# Saccharomyces cerevisiae RQC2 – Ribosome quality control complex subunit 2

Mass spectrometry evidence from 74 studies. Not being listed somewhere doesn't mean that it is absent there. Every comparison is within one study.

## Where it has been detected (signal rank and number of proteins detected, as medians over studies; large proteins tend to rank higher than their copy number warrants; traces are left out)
  cultured cells | rank 1200 of 3300 (66 studies, middle half 940 to 1500)
  meiotic cells | rank 1800 of 2600 (1 study)

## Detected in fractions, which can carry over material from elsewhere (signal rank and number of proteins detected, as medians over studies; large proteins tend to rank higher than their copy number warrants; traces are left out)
  cultured cells, crude membranes | rank 140 of 3500 (1 study)
  cultured cells, 78,000 g pellet | rank 600 of 2800 (1 study)
  cultured cells, chromatin | rank 800 of 4300 (2 studies, 540 to 1100)
  cultured cells, carbonate-washed membranes | rank 680 of 2900 (1 study)
  cultured cells, insoluble fraction | rank 870 of 3000 (2 studies, 820 to 920)

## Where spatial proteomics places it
  cytosol | yeast cells

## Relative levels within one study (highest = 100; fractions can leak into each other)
  fractions of cultured cells: crude membranes 100, whole 55, ER membranes, Rtn1 immunoisolation 36, carbonate-washed membranes 32
  fractions of cultured cells: 78,000 g pellet 100, cytosol 42, 24,000 g pellet 37, 3,000 g pellet 26, down to 6,000 g pellet 23

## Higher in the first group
  37 °C for 30 min then recovery at 25 °C vs 25 °C [soluble fraction of Saccharomyces cerevisiae cultures]: 1.9× (n=3)
  spe1 deletion vs wild type, both under 6 h nitrogen starvation [Saccharomyces cerevisiae BY4741 yeast cells]: 1.5× (n=4)

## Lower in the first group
  46 °C for 30 min vs 25 °C [soluble fraction of Saccharomyces cerevisiae cultures]: 2.6× (n=3)

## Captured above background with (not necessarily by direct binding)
  Hsp78-GFP pull-down vs control pull-down, both in rho0 cells [anti-GFP pull-downs from Saccharomyces cerevisiae rho0 cells lacking mitochondrial DNA grown in galactose medium]: quantified only in rho0 Hsp78-GFP (n=4)
  Prp43-TAP pull-down vs untagged control pull-down [TAP pull-downs from Saccharomyces cerevisiae BY4741 cells grown in YPD]: 3.3× (n=4)

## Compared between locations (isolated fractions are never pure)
  Elo3-isolated ER membranes vs whole cell lysate [Saccharomyces cerevisiae cells expressing Elo3 bait grown in SCD complete medium]: 2.1× lower (n=3)
  Rtn1-isolated ER membranes vs whole cell lysate [Saccharomyces cerevisiae cells expressing Rtn1 bait grown in SCD complete medium]: 2.3× lower (n=3)

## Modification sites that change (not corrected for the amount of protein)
  S772 phosphorylation (Q12532): 8 days of starvation vs exponential growth, both untreated [Saccharomyces cerevisiae cells grown in SD medium]: quantified only in day 8 untreated (n=3)
  S772 and/or S775 phosphorylation (Q12532): nitrogen starvation vs exponential growth, wild type [Saccharomyces cerevisiae wild-type cells grown in synthetic dextrose complete medium]: 1.5× higher (n=6)
  S775 phosphorylation (Q12532): 8 days of starvation vs exponential growth, both untreated [Saccharomyces cerevisiae cells grown in SD medium]: quantified only in day 8 untreated (n=3)
  S780 phosphorylation (Q12532): starvation vs exponential growth [Saccharomyces cerevisiae BY4741 cells]: 6.5× lower (n=2)
  S802 phosphorylation (Q12532): starvation vs exponential growth [Saccharomyces cerevisiae BY4741 cells]: 3.3× higher (n=2)
  T197 phosphorylation (Q12532): nitrogen starvation vs exponential growth, wild type [Saccharomyces cerevisiae wild-type cells grown in synthetic dextrose complete medium]: 2.7× higher (n=6)